== Chaetomium thermophilum RNA polymerase II degradation factor 1 (CTHT_0035110) [G0S6P4] ==

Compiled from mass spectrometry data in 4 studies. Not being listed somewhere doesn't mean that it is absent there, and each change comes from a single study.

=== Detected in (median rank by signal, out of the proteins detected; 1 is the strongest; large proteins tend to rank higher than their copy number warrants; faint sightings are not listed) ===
• cultured cells | rank 790 of 5000 (1 study)
• mycelium | rank 940 of 3700 (1 study)

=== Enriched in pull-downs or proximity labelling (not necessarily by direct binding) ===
• Naa15 pull-down vs untagged wild-type control — IgG-Sepharose TAP pull-outs from mycelium of Chaetomium thermophilum — 2.8× (n=3)
• SND3-TwinStrep/CCDC47-FLAG pull-down vs wild-type control pull-down — anti-FLAG pull-downs from Chaetomium thermophilum membranes — 3× (n=4)